Rbm12 – RNA-binding protein 12 in Rattus norvegicus

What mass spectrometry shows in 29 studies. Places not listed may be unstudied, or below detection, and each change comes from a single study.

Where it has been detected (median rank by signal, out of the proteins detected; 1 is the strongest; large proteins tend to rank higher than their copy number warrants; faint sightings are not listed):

- heart primordium  no. 840 of 7200 (1 study)
- primitive heart tube  no. 1000 of 7100 (1 study)
- thymus  no. 1100 of 3800 (1 study)
- INS-1 cells  no. 1300 of 5000 (1 study)
- neurointermediate lobe of pituitary  no. 1700 of 7400 (2 studies, 1600 to 1800)
- R28 cells  no. 1300 of 4200 (1 study)
- INS-1E cells  no. 2000 of 6300 (2 studies, 1500 to 2400)
- oligodendrocyte precursor cells  no. 1500 of 3400 (1 study)
- cultured neuronal cells  no. 2100 of 6300 (1 study)
- frontal cortex  no. 1900 of 4800 (1 study)
- cardiomyocytes  no. 2400 of 5500 (1 study)
- atrial cardiomyocytes  no. 2300 of 4400 (1 study)
- cortical neurons  no. 2000 of 3300 (2 studies, 1300 to 2700)
- PC12 cells  no. 2300 of 3900 (1 study)
- lung  no. 2800 of 5100 (1 study)
- astrocytes  no. 2500 of 3700 (1 study)
- hippocampus  no. 3600 of 8000 (3 studies, 3500 to 4900)
- testis  no. 3100 of 5600 (1 study)
- bone marrow mesenchymal stromal cells  no. 3900 of 7300 (1 study)
- submandibular gland  no. 3100 of 4700 (1 study)
- cerebellum molecular layer  no. 3600 of 5100 (1 study)
- spinal cord  no. 4300 of 7100 (1 study)
- heart  no. 4200 of 6700 (1 study)
- left atrium  no. 3900 of 5600 (1 study)
- right atrium  no. 4000 of 5700 (1 study)

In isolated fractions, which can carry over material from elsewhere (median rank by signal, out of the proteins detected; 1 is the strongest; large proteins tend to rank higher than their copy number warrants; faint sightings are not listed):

- INS-1E cells, cytoplasm  no. 1900 of 6800 (1 study)

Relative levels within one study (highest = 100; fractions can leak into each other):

- fractions of INS-1E cells: cytoplasm 100, whole 76, membranes 19, nucleus 8

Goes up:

- 3 days of differentiation vs undifferentiated myoblasts — membrane-enriched fraction of rat L6 myoblast cell line differentiated into myotubes — 1.5x (n=3)
- 7-day myotubes vs undifferentiated myoblasts — membrane-enriched fraction of rat L6 myoblast cell line differentiated into myotubes — 1.5x (n=3)

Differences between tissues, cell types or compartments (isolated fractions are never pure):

- membrane fraction vs total lysate — Rattus norvegicus INS-1E cells — 4.9x lower (n=3)
- nucleus vs total lysate — Rattus norvegicus INS-1E cells — 10x lower (n=3)

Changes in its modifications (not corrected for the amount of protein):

- S420 phosphorylation (Q6XLI7): hyperosmotic stress vs untreated — differentiated rat L6 myotubes — 5.2x lower (n=3)